Title: GLYMA_05G213800 V-type proton ATPase subunit E in Glycine max

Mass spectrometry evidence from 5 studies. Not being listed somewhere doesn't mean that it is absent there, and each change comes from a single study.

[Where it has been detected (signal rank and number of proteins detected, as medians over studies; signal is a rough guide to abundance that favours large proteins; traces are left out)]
- radicle [no. 300 of 3100 (1 study)]
- root [no. 570 of 5500 (1 study)]
- leaf [no. 550 of 1800 (3 studies, 400 to 560)]
- leaf (Glycine max with Tetranychus urticae) [no. 540 of 840 (1 study)]